Proximity partners of casein kinase 1γ1 in human HEK293T cells (miniTurbo biotinylation)

Casein kinase 1γ1 (CSNK1G1) is one of three closely related CK1γ kinases that are anchored at the plasma membrane by C-terminal palmitoylation and help relay WNT signals, partly by phosphorylating the co-receptor LRP6. In this study, however, overexpressing CSNK1G1 on its own barely activated WNT/β-catenin signalling and did not induce LRP6 phosphorylation; within the family only CK1γ3 did. HEK293T cells stably expressing CSNK1G1 fused to the promiscuous biotin ligase miniTurbo were given biotin for 30 minutes, and biotin-tagged neighbours were captured on streptavidin. They were compared with pull-downs from cells expressing miniTurbo alone, which were labelled for 60 minutes.

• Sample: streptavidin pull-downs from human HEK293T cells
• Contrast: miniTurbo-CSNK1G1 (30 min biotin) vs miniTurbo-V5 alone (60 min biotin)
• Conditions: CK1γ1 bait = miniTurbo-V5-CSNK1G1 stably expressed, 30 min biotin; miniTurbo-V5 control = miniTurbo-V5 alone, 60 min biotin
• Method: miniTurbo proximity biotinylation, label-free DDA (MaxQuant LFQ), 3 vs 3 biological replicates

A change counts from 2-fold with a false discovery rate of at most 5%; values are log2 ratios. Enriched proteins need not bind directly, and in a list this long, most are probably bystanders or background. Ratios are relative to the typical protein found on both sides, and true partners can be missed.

Of 1325 proteins tested, 336 were enriched.

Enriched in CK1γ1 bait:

| Gene | Description | Log2 ratio | Replicates agreeing |
| --- | --- | --- | --- |
| DSG2 | Desmoglein-2 | +9.9 | 3/3 |
| AHNAK | Neuroblast differentiation-associated protein AHNAK | +9.2 | 3/3 |
| TJP1 | Tight junction protein 1 | +9.1 | 3/3 |
| EPB41L2 | Band 4.1-like protein 2 | +8.7 | 3/3 |
| SPTBN2 | Spectrin beta chain, non-erythrocytic 2 | +7.2 | 3/3 |
| KIDINS220 | Kinase D-interacting substrate of 220 kDa | +7.1 | 3/3 |
| EPB41 | Protein 4.1 | +6.9 | 3/3 |
| JUP | Junction plakoglobin | +6.8 | 3/3 |
| MYO6 | Unconventional myosin-VI | +6.5 | 3/3 |
| SPTAN1 | Spectrin alpha chain, non-erythrocytic 1 | +6.5 | 3/3 |
| SPTBN1 | Spectrin beta chain, non-erythrocytic 1 | +6.1 | 3/3 |
| EPS15L1 | Epidermal growth factor receptor substrate 15-like 1 | +5.8 | 3/3 |
| SCRIB | Protein scribble homolog | +5.2 | 3/3 |
| ADD1 | Alpha-adducin | +4.7 | 3/3 |
| MPRIP | Myosin phosphatase Rho-interacting protein | +4.5 | 3/3 |
| ZC3HAV1 | Zinc finger CCCH-type antiviral protein 1 | +4.5 | 3/3 |
| PPFIA1 | Liprin-alpha-1 | +4.5 | 3/3 |
| IRS4 | Insulin receptor substrate 4 | +4.5 | 3/3 |
| WDR6 | tRNA (34-2'-O)-methyltransferase regulator WDR6 | +4.3 | 3/3 |
| DOCK7 | Dedicator of cytokinesis protein 7 | +4.3 | 3/3 |
| SYNRG | Synergin gamma | +4.2 | 3/3 |
| PKP4 | Plakophilin-4 | +4.0 | 3/3 |
| RALGAPB | Ral GTPase-activating protein subunit beta | +3.7 | 3/3 |
| SEPTIN11 | Septin-11 | +3.6 | 3/3 |
| HELLS | Lymphoid-specific helicase | +3.4 | 3/3 |
| TNKS1BP1 | 182 kDa tankyrase-1-binding protein | +3.1 | 3/3 |
| SEPTIN7 | Septin-7 | +3.0 | 3/3 |
| TRIP12 | E3 ubiquitin-protein ligase TRIP12 | +2.9 | 3/3 |
| AMOT | Angiomotin | +2.7 | 3/3 |
| SRRM2 | Serine/arginine repetitive matrix protein 2 | +2.7 | 3/3 |
| XAB2 | Pre-mRNA-splicing factor SYF1 | +2.5 | 3/3 |
| MRE11 | Double-strand break repair protein MRE11 | +2.5 | 3/3 |
| STIM1 | Stromal interaction molecule 1 | +2.5 | 3/3 |
| ARHGEF2 | Rho guanine nucleotide exchange factor 2 | +2.4 | 3/3 |
| PALS1 | Protein PALS1 | +2.3 | 3/3 |
| RPAP3 | RNA polymerase II-associated protein 3 | +2.3 | 3/3 |
| SEPTIN2 | Septin-2 | +2.3 | 3/3 |
| SPART | Spartin | +2.2 | 3/3 |
| SNX1 | Sorting nexin-1 | +2.2 | 3/3 |
| YWHAH | 14-3-3 protein eta | +2.2 | 3/3 |
| DBN1 | Drebrin | +2.2 | 3/3 |
| SLC3A2 | Amino acid transporter heavy chain SLC3A2 | +2.2 | 3/3 |
| PLEC | Plectin | +2.1 | 3/3 |
| LUZP1 | Leucine zipper protein 1 | +2.1 | 3/3 |
| CTNND1 | Catenin delta-1 | +2.1 | 3/3 |
| CTTN | Src substrate cortactin | +2.0 | 3/3 |
| NUMA1 | Nuclear mitotic apparatus protein 1 | +2.0 | 3/3 |
| PGAM5 | Serine/threonine-protein phosphatase PGAM5, mitochondrial | +1.9 | 3/3 |
| RPL13 | Large ribosomal subunit protein eL13 | +1.9 | 3/3 |
| TTF2 | Transcription termination factor 2 | +1.9 | 3/3 |
| MYO1C | Unconventional myosin-Ic | +1.8 | 3/3 |
| WDR48 | WD repeat-containing protein 48 | +1.7 | 3/3 |
| ESYT2 | Extended synaptotagmin-2 | +1.7 | 3/3 |
| UNC45A | Protein unc-45 homolog A | +1.7 | 3/3 |
| ZNF638 | Zinc finger protein 638 | +1.7 | 3/3 |
| LTV1 | Protein LTV1 homolog | +1.6 | 3/3 |
| GOLGA3 | Golgin subfamily A member 3 | +1.6 | 3/3 |
| EIF4G1 | Eukaryotic translation initiation factor 4 gamma 1 | +1.6 | 3/3 |
| PPP1R12A | Protein phosphatase 1 regulatory subunit 12A | +1.6 | 3/3 |
| HSPA5 | Endoplasmic reticulum chaperone BiP | +1.5 | 3/3 |
| NSF | Vesicle-fusing ATPase | +1.5 | 3/3 |
| GIGYF2 | GRB10-interacting GYF protein 2 | +1.4 | 3/3 |
| NF1 | Neurofibromin | +1.4 | 3/3 |
| EXOSC10 | Exosome complex component 10 | +1.4 | 3/3 |
| ZNF281 | Zinc finger protein 281 | +1.4 | 3/3 |
| HAUS6 | HAUS augmin-like complex subunit 6 | +1.4 | 3/3 |
| HSP90AA1 | Heat shock protein HSP 90-alpha | +1.2 | 3/3 |
| MED23 | Mediator of RNA polymerase II transcription subunit 23 | +1.2 | 3/3 |
| AP3B1 | AP-3 complex subunit beta-1 | +1.1 | 3/3 |
| RBM14 | RNA-binding protein 14 | +1.1 | 3/3 |

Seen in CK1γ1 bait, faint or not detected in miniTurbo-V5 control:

| Gene name | Protein name | Replicates detected |
| --- | --- | --- |
| CTNNA1 | Catenin alpha-1 | 3/3 |
| OCLN | Occludin | 3/3 |
| CXADR | Coxsackievirus and adenovirus receptor | 3/3 |
| CTNNB1 | Catenin beta-1 | 3/3 |
| ROBO1 | Roundabout homolog 1 | 3/3 |
| ZFYVE16 | Zinc finger FYVE domain-containing protein 16 | 3/3 |
| RAB11FIP1 | Rab11 family-interacting protein 1 | 3/3 |
| ADD3 | Gamma-adducin | 3/3 |
| CSNK1G1 | Casein kinase I isoform gamma-1 | 3/3 |
| DLG1 | Disks large homolog 1 | 3/3 |
| SYTL4 | Synaptotagmin-like protein 4 | 3/3 |
| CCDC88A | Girdin | 3/3 |
| RASAL2 | Ras GTPase-activating protein nGAP | 3/3 |
| CDC42BPA | Serine/threonine-protein kinase MRCK alpha | 3/3 |
| AGFG1 | Arf-GAP domain and FG repeat-containing protein 1 | 3/3 |
| NISCH | Nischarin | 3/3 |
| NECTIN2 | Nectin-2 | 3/3 |
| BCR | Breakpoint cluster region protein | 3/3 |
| APC | Adenomatous polyposis coli protein | 3/3 |
| ANKRD26 | Ankyrin repeat domain-containing protein 26 | 3/3 |
| PIK3R1 | Phosphatidylinositol 3-kinase regulatory subunit alpha | 3/3 |
| SLC4A7 | Sodium bicarbonate cotransporter 3 | 3/3 |
| NOS1AP | Carboxyl-terminal PDZ ligand of neuronal nitric oxide synthase protein | 3/3 |
| RPL35A | Large ribosomal subunit protein eL33 | 3/3 |
| MINK1 | Misshapen-like kinase 1 | 3/3 |
| PLEKHA5 | Pleckstrin homology domain-containing family A member 5 | 3/3 |
| EIF4B | Eukaryotic translation initiation factor 4B | 3/3 |
| DVL2 | Segment polarity protein dishevelled homolog DVL-2 | 3/3 |
| AHNAK2 | Protein AHNAK2 | 3/3 |
| SNAP29 | Synaptosomal-associated protein 29 | 3/3 |
| VANGL2 | Vang-like protein 2 | 3/3 |
| SLC12A2 | Solute carrier family 12 member 2 | 3/3 |
| PEAK1 | Inactive tyrosine-protein kinase PEAK1 | 3/3 |
| BLTP3B | Bridge-like lipid transfer protein family member 3B | 3/3 |
| TJP2 | Tight junction protein 2 | 3/3 |
| PARD3 | Partitioning defective 3 homolog | 3/3 |
| FAU | Ubiquitin-like FUBI-ribosomal protein eS30 fusion protein | 3/3 |
| ZDHHC5 | Palmitoyltransferase ZDHHC5 | 3/3 |
| AKAP12 | A-kinase anchor protein 12 | 3/3 |
| SH3BP4 | SH3 domain-binding protein 4 | 3/3 |
| DST | Dystonin | 3/3 |
| GAB1 | GRB2-associated-binding protein 1 | 3/3 |
| EFNB1 | Ephrin-B1 | 3/3 |
| TENM3 | Teneurin-3 | 3/3 |
| DVL3 | Segment polarity protein dishevelled homolog DVL-3 | 3/3 |
| MCAM | Cell surface glycoprotein MUC18 | 3/3 |
| PCDH9 | Protocadherin-9 | 3/3 |
| UACA | Uveal autoantigen with coiled-coil domains and ankyrin repeats | 3/3 |
| C1orf226 | Uncharacterized protein C1orf226 | 3/3 |
| CDC42EP4 | Cdc42 effector protein 4 | 3/3 |
| SLITRK5 | SLIT and NTRK-like protein 5 | 3/3 |
| RAB11FIP5 | Rab11 family-interacting protein 5 | 3/3 |
| CCDC102A | Coiled-coil domain-containing protein 102A | 3/3 |
| PTPN14 | Tyrosine-protein phosphatase non-receptor type 14 | 3/3 |
| NOTCH2 | Neurogenic locus notch homolog protein 2 | 3/3 |
| TRIOBP | TRIO and F-actin-binding protein | 3/3 |
| PIK3R2 | Phosphatidylinositol 3-kinase regulatory subunit beta | 3/3 |
| ESYT1 | Extended synaptotagmin-1 | 3/3 |
| DLG5 | Disks large homolog 5 | 3/3 |
| MAP4K4 | Mitogen-activated protein kinase kinase kinase kinase 4 | 3/3 |
| TP53BP2 | Apoptosis-stimulating of p53 protein 2 | 3/3 |
| RAB11FIP2 | Rab11 family-interacting protein 2 | 3/3 |
| PCDH7 | Protocadherin-7 | 3/3 |
| SLC4A2 | Anion exchange protein 2 | 3/3 |
| PHACTR4 | Phosphatase and actin regulator 4 | 3/3 |
| PDZD11 | PDZ domain-containing protein 11 | 3/3 |
| FERMT2 | Fermitin family homolog 2 | 3/3 |
| REPS1 | RalBP1-associated Eps domain-containing protein 1 | 3/3 |
| ARHGAP21 | Rho GTPase-activating protein 21 | 3/3 |
| FARP2 | FERM, ARHGEF and pleckstrin domain-containing protein 2 | 3/3 |
| JPH1 | Junctophilin-1 | 3/3 |
| RICTOR | Rapamycin-insensitive companion of mTOR | 3/3 |
| IFNGR1 | Interferon gamma receptor 1 | 3/3 |
| RALGAPA1 | Ral GTPase-activating protein subunit alpha-1 | 3/3 |
| GRIPAP1 | GRIP1-associated protein 1 | 3/3 |
| CASK | Peripheral plasma membrane protein CASK | 3/3 |
| SNTB2 | Beta-2-syntrophin | 3/3 |
| CDH2 | Cadherin-2 | 3/3 |
| OCRL | Inositol polyphosphate 5-phosphatase OCRL | 3/3 |
| PKN2 | Serine/threonine-protein kinase N2 | 3/3 |
| LSR | Lipolysis-stimulated lipoprotein receptor | 3/3 |
| NF2 | Merlin | 3/3 |
| ARHGAP39 | Rho GTPase-activating protein 39 | 3/3 |
| SNX3 | Sorting nexin-3 | 3/3 |
| PAK2 | Serine/threonine-protein kinase PAK 2 | 3/3 |
| ITGB1 | Integrin beta-1 | 3/3 |
| STOM | Stomatin | 3/3 |
| TP53 | Cellular tumor antigen p53 | 3/3 |
| NEO1 | Neogenin | 3/3 |
| GPR50 | Melatonin-related receptor | 3/3 |
| KIRREL1 | Kin of IRRE-like protein 1 | 3/3 |
| MACF1 | Microtubule-actin cross-linking factor 1, isoforms 1/2/3/4/5 | 3/3 |
| SYAP1 | Synapse-associated protein 1 | 3/3 |
| FLVCR1 | Choline/ethanolamine transporter FLVCR1 | 3/3 |
| CCNB1 | G2/mitotic-specific cyclin-B1 | 3/3 |
| ARHGAP32 | Rho GTPase-activating protein 32 | 3/3 |
| CELSR2 | Cadherin EGF LAG seven-pass G-type receptor 2 | 3/3 |
| GFOD1 | Glucose-fructose oxidoreductase domain-containing protein 1 | 3/3 |
| SLC12A7 | Solute carrier family 12 member 7 | 3/3 |
| HECTD4 | Probable E3 ubiquitin-protein ligase HECTD4 | 3/3 |
| PICALM | Phosphatidylinositol-binding clathrin assembly protein | 3/3 |
| FAM171A2 | Protein FAM171A2 | 3/3 |
| CDCA3 | Cell division cycle-associated protein 3 | 3/3 |
| CCDC8 | Coiled-coil domain-containing protein 8 | 3/3 |
| LRCH3 | DISP complex protein LRCH3 | 3/3 |
| NHSL3 | NHS-like protein 3 | 3/3 |
| FLOT2 | Flotillin-2 | 3/3 |
| PLCH1 | 1-phosphatidylinositol 4,5-bisphosphate phosphodiesterase eta-1 | 3/3 |
| RPL22L1 | Ribosomal protein eL22-like | 3/3 |
| EHBP1 | EH domain-binding protein 1 | 3/3 |
| SLC39A10 | Zinc transporter ZIP10 | 3/3 |
| OSBPL8 | Oxysterol-binding protein-related protein 8 | 3/3 |
| ERBB2 | Receptor tyrosine-protein kinase erbB-2 | 3/3 |
| LLGL1 | Lethal(2) giant larvae protein homolog 1 | 3/3 |
| NECTIN3 | Nectin-3 | 3/3 |
| DENND6A | Protein DENND6A | 3/3 |
| SLC19A1 | Reduced folate transporter | 3/3 |
| AP2M1 | AP-2 complex subunit mu | 3/3 |
| SEMA6A | Semaphorin-6A | 3/3 |
| LRSAM1 | E3 ubiquitin-protein ligase LRSAM1 | 3/3 |
| CC2D1A | Coiled-coil and C2 domain-containing protein 1A | 3/3 |
| ADGRL2 | Adhesion G protein-coupled receptor L2 | 3/3 |
| ANKS6 | Ankyrin repeat and SAM domain-containing protein 6 | 3/3 |
| SEMA4C | Semaphorin-4C | 3/3 |
| CDC42BPB | Serine/threonine-protein kinase MRCK beta | 3/3 |
| ARHGEF26 | Rho guanine nucleotide exchange factor 26 | 3/3 |
| ADD2 | Beta-adducin | 3/3 |
| VAC14 | Protein VAC14 homolog | 3/3 |
| XPR1 | Solute carrier family 53 member 1 | 3/3 |
| TNIK | TRAF2 and NCK-interacting protein kinase | 3/3 |
| TMOD3 | Tropomodulin-3 | 3/3 |
| MAGI1 | Membrane-associated guanylate kinase, WW and PDZ domain-containing protein 1 | 3/3 |
| ABCC5 | ATP-binding cassette sub-family C member 5 | 3/3 |
| PLEKHA7 | Pleckstrin homology domain-containing family A member 7 | 3/3 |
| BAIAP2 | BAR/IMD domain-containing adapter protein 2 | 3/3 |
| FCHSD2 | F-BAR and double SH3 domains protein 2 | 3/3 |
| KIAA1549 | UPF0606 protein KIAA1549 | 3/3 |
| DVL1/DVL1P1 | Segment polarity protein dishevelled homolog DVL-1 | 3/3 |
| RELCH | RAB11-binding protein RELCH | 3/3 |
| CRYBG3 | Very large A-kinase anchor protein | 3/3 |
| C1orf198 | Uncharacterized protein C1orf198 | 3/3 |
| ITGA6 | Integrin alpha-6 | 3/3 |
| MARK3 | MAP/microtubule affinity-regulating kinase 3 | 3/3 |
| NCAM1 | Neural cell adhesion molecule 1 | 3/3 |
| SIPA1L3 | Signal-induced proliferation-associated 1-like protein 3 | 3/3 |
| TANC1 | Protein TANC1 | 3/3 |
| EGFR | Epidermal growth factor receptor | 3/3 |
| CNOT3 | CCR4-NOT transcription complex subunit 3 | 3/3 |
| MAP7D3 | MAP7 domain-containing protein 3 | 3/3 |
| SKIC8 | Superkiller complex protein 8 | 3/3 |
| TBC1D10B | TBC1 domain family member 10B | 3/3 |
| Q6ZSR9 | Uncharacterized protein FLJ45252 | 3/3 |
| DOCK6 | Dedicator of cytokinesis protein 6 | 3/3 |
| DOCK9 | Dedicator of cytokinesis protein 9 | 3/3 |
| FAM135A | Protein FAM135A | 3/3 |
| JAK1 | Tyrosine-protein kinase JAK1 | 3/3 |
| PRKAR2A | cAMP-dependent protein kinase type II-alpha regulatory subunit | 3/3 |
| NCK1 | SH2/SH3 adapter protein NCK1 | 3/3 |
| FARP1 | FERM, ARHGEF and pleckstrin domain-containing protein 1 | 3/3 |
| MICAL3 | [F-actin]-monooxygenase MICAL3 | 3/3 |
| PARD3B | Partitioning defective 3 homolog B | 3/3 |
| RASSF8 | Ras association domain-containing protein 8 | 3/3 |
| DAAM1 | Disheveled-associated activator of morphogenesis 1 | 3/3 |
| EZR | Ezrin | 3/3 |
| SLC12A4 | Solute carrier family 12 member 4 | 3/3 |
| SDK1 | Protein sidekick-1 | 3/3 |
| FAM171A1 | Protein FAM171A1 | 3/3 |
| ZDHHC8 | Palmitoyltransferase ZDHHC8 | 3/3 |
| ITSN1 | Intersectin-1 | 3/3 |
| SNX6 | Sorting nexin-6 | 3/3 |
| MARVELD2 | MARVEL domain-containing protein 2 | 3/3 |
| SBF1 | Myotubularin-related protein 5 | 3/3 |
| MPDZ | Multiple PDZ domain protein | 3/3 |
| PCDH10 | Protocadherin-10 | 3/3 |
| IGF2R | Cation-independent mannose-6-phosphate receptor | 3/3 |
| APPL1 | DCC-interacting protein 13-alpha | 3/3 |
| ROBO2 | Roundabout homolog 2 | 3/3 |
| PHLDB1 | Pleckstrin homology-like domain family B member 1 | 3/3 |
| LRIG3 | Leucine-rich repeats and immunoglobulin-like domains protein 3 | 3/3 |
| ATP2B4 | Plasma membrane calcium-transporting ATPase 4 | 3/3 |
| CEMIP2 | Cell surface hyaluronidase CEMIP2 | 3/3 |
| PKN1 | Serine/threonine-protein kinase N1 | 3/3 |
| PPP1R13B | Apoptosis-stimulating of p53 protein 1 | 3/3 |
| CORO7 | Coronin-7 | 3/3 |
| CDC20 | Cell division cycle protein 20 homolog | 3/3 |
| HSPA4L | Heat shock 70 kDa protein 4L | 3/3 |
| PIK3R3 | Phosphatidylinositol 3-kinase regulatory subunit gamma | 3/3 |
| PHLDB2 | Pleckstrin homology-like domain family B member 2 | 3/3 |
| BLTP1 | Bridge-like lipid transfer protein family member 1 | 3/3 |
| ZFYVE9 | Zinc finger FYVE domain-containing protein 9 | 3/3 |
| LRBA | Lipopolysaccharide-responsive and beige-like anchor protein | 3/3 |
| FAM193A | Protein FAM193A | 3/3 |
| SIPA1L1 | Signal-induced proliferation-associated 1-like protein 1 | 3/3 |
| ABI2 | Abl interactor 2 | 3/3 |
| PLXNA1 | Plexin-A1 | 3/3 |
| TRAF7 | E3 ubiquitin-protein ligase TRAF7 | 3/3 |
| WASHC2A | WASH complex subunit 2A | 3/3 |
| MGA | MAX gene-associated protein | 3/3 |
| DTNA | Dystrobrevin alpha | 3/3 |
| RALBP1 | RalA-binding protein 1 | 3/3 |
| TTC7B | Tetratricopeptide repeat protein 7B | 3/3 |
| FLOT1 | Flotillin-1 | 3/3 |
| EPHA2 | Ephrin type-A receptor 2 | 3/3 |
| LMTK2 | Serine/threonine-protein kinase LMTK2 | 3/3 |
| PTPN3 | Tyrosine-protein phosphatase non-receptor type 3 | 3/3 |
| BUB1 | Mitotic checkpoint serine/threonine-protein kinase BUB1 | 3/3 |
| MAPRE1 | Microtubule-associated protein RP/EB family member 1 | 3/3 |
| HERC2 | E3 ubiquitin-protein ligase HERC2 | 3/3 |
| MTOR | Serine/threonine-protein kinase mTOR | 3/3 |
| EXOSC8 | Exosome complex component RRP43 | 3/3 |
| TRPM7 | Transient receptor potential cation channel subfamily M member 7 | 3/3 |
| VPS8 | Vacuolar protein sorting-associated protein 8 homolog | 3/3 |
| PINX1 | PIN2/TERF1-interacting telomerase inhibitor 1 | 3/3 |
| IQSEC1 | IQ motif and SEC7 domain-containing protein 1 | 3/3 |
| PCNX1 | Pecanex-like protein 1 | 3/3 |
| CNNM3 | Metal transporter CNNM3 | 3/3 |
| AKAP13 | A-kinase anchor protein 13 | 3/3 |
| PATJ | InaD-like protein | 3/3 |
| RALGAPA2 | Ral GTPase-activating protein subunit alpha-2 | 3/3 |
| RBX1 | E3 ubiquitin-protein ligase RBX1 | 3/3 |
| SBF2 | Myotubularin-related protein 13 | 3/3 |
| SRFBP1 | Serum response factor-binding protein 1 | 3/3 |
| TIAM1 | Rho guanine nucleotide exchange factor TIAM1 | 3/3 |
| PDCD5 | Programmed cell death protein 5 | 3/3 |
| KIAA1671 | Uncharacterized protein KIAA1671 | 3/3 |
| WASL | Actin nucleation-promoting factor WASL | 3/3 |
| USP6NL | USP6 N-terminal-like protein | 3/3 |
| MCM10 | Protein MCM10 homolog | 3/3 |
| LRCH4 | Leucine-rich repeat and calponin homology domain-containing protein 4 | 3/3 |
| WDR13 | WD repeat-containing protein 13 | 3/3 |
| RPRD2 | Regulation of nuclear pre-mRNA domain-containing protein 2 | 3/3 |
| MYO18A | Unconventional myosin-XVIIIa | 3/3 |
| DENND4A | C-myc promoter-binding protein | 3/3 |
| AGAP1 | Arf-GAP with GTPase, ANK repeat and PH domain-containing protein 1 | 3/3 |
| HYCC1 | Hyccin | 3/3 |
| ELP4 | Elongator complex protein 4 | 3/3 |
| LRP2 | Low-density lipoprotein receptor-related protein 2 | 3/3 |
| LZTS3 | Leucine zipper putative tumor suppressor 3 | 3/3 |
| AMER1 | APC membrane recruitment protein 1 | 3/3 |
| GTPBP6 | Putative GTP-binding protein 6 | 3/3 |
| LIMD1 | LIM domain-containing protein 1 | 3/3 |
| STXBP1 | Syntaxin-binding protein 1 | 3/3 |
| SDK2 | Protein sidekick-2 | 3/3 |
| PPFIA3 | Liprin-alpha-3 | 3/3 |
| CELSR1 | Cadherin EGF LAG seven-pass G-type receptor 1 | 3/3 |
| GOLGA4 | Golgin subfamily A member 4 | 3/3 |
| AP4E1 | AP-4 complex subunit epsilon-1 | 3/3 |
| TSC2 | Tuberin | 3/3 |
| GPRIN3 | G protein-regulated inducer of neurite outgrowth 3 | 3/3 |
| FRS2 | Fibroblast growth factor receptor substrate 2 | 3/3 |
| IGSF3 | Immunoglobulin superfamily member 3 | 3/3 |
| PCGF6 | Polycomb group RING finger protein 6 | 3/3 |
| SKA3 | Spindle and kinetochore-associated protein 3 | 3/3 |
| ARVCF | Splicing regulator ARVCF | 3/3 |
| MAP3K21 | Mitogen-activated protein kinase kinase kinase 21 | 3/3 |
| ADGRL1 | Adhesion G protein-coupled receptor L1 | 3/3 |
| ERC1 | ELKS/Rab6-interacting/CAST family member 1 | 3/3 |
| RAPGEF6 | Rap guanine nucleotide exchange factor 6 | 3/3 |
| PRR5 | Proline-rich protein 5 | 3/3 |
| KIF16B | Kinesin-like protein KIF16B | 3/3 |
| TTC28 | Tetratricopeptide repeat protein 28 | 3/3 |
| CCDC88C | Protein Daple | 3/3 |
| FMNL2 | Formin-like protein 2 | 3/3 |
| TENM4 | Teneurin-4 | 3/3 |
| ARHGAP35 | Rho GTPase-activating protein 35 | 3/3 |
| CGN | Cingulin | 3/3 |

The most enriched proteins sit at cell–cell junctions and the cortical cytoskeleton: desmoglein-2, plakoglobin, ZO-1, occludin, α- and β-catenin, spectrins and protein 4.1 family members. This fits the membrane anchoring of the kinase, and β-catenin links it to WNT signalling. Proximity labelling with an overexpressed bait marks neighbours within a few nanometres rather than direct binders, and the control was labelled for twice as long.